## IRC6 Increased recombination centers protein 6 in Saccharomyces cerevisiae [P43615]

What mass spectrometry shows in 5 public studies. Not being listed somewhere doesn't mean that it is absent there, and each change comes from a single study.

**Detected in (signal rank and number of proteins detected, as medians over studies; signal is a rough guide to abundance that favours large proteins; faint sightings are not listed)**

cultured cells; rank 2700 of 4000 (3 studies, 1700 to 3100)

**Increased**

glucose-limited chemostat cultures of Saccharomyces cerevisiae CEN.PK113-7D; two-compartment scale-down system with glucose gradients vs single well-mixed chemostat: 1.6-fold (n=18)
whole-cell homogenate of Saccharomyces cerevisiae (strain SSY122) cells grown in SCD medium; 8 mM DTT (2 h) vs untreated: 2.3-fold (n=3)